Normal-appearing alveoli from human idiopathic pulmonary fibrosis lungs compared with alveoli from nonfibrotic lungs

Alveolar regions that looked normal under the microscope were cut by laser capture microdissection from lungs with idiopathic pulmonary fibrosis. They were compared with alveoli from lungs without fibrosis. Both were formalin-fixed, paraffin-embedded sections.

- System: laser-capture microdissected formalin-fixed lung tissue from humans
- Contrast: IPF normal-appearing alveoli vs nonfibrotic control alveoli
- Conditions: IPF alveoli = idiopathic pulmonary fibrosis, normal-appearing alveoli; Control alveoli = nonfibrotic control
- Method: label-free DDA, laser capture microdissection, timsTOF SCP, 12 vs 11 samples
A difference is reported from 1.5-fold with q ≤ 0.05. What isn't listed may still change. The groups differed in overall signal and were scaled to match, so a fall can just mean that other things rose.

Of 2091 proteins tested, 2 were higher and 1 lower in “IPF alveoli” than in “Control alveoli”.

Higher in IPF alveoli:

| gene | protein name | fold |
| --- | --- | --- |
| FBLN5 | Fibulin-5 | 2.4x |
| DPYSL3 | Dihydropyrimidinase-related protein 3 | 1.8x |

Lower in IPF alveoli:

| symbol | description | fold |
| --- | --- | --- |
| PNN | Pinin | 5.5x |

Fibulin-5 is higher in the IPF alveoli; it is an elastic-fibre assembly protein. Normal-appearing regions of a fibrotic lung may still contain early remodelling that cannot be seen on the slide.